DNA-directed RNA polymerase II subunit RPB9 (RPB9), Saccharomyces cerevisiae

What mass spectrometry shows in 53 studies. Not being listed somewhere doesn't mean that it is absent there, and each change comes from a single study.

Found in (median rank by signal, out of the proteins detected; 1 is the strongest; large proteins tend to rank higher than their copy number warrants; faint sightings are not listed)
* colonies — rank 640 of 2500 (1 study)
* cultured cells — rank 1500 of 3400 (46 studies, middle half 1000 to 1800)

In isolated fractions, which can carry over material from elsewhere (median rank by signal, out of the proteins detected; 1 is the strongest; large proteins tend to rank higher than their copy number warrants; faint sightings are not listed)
* cultured cells, nucleus — rank 300 of 3300 (1 study)

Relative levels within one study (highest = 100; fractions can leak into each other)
* fractions of cultured cells: 100 kDa filter retentate 100, 30 kDa filter retentate 18, 50 kDa filter retentate 10

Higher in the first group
* desiccated and rehydrated soluble fraction vs total lysate [clarified lysate of Saccharomyces cerevisiae BY4742 cells from log-phase culture]: 1.5x (n=3)
* prior heat shock vs no heat shock, 1 h glucose starvation [haploid Saccharomyces cerevisiae cells grown in SCD medium]: 1.5x (n=4)

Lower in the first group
* tunicamycin (4 h) vs untreated [wild-type Saccharomyces cerevisiae cells grown in SCD medium]: 1.7x (n=4)
* Zeocin vs untreated, in wild-type cells [chromatin fraction of alpha-factor G1-arrested Saccharomyces cerevisiae cells]: 1.9x (n=3)

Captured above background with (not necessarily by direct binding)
* EWS::FLI1-expressing cells vs empty plasmid cells, anti-EWSR1 pull-down [anti-EWSR1 immunoprecipitates from Saccharomyces cerevisiae cells]: 5.2x (n=3)

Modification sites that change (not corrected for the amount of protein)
* S40 phosphorylation (P27999): 8 days of starvation vs exponential growth, both untreated [Saccharomyces cerevisiae cells grown in SD medium]: 3x lower (n=3)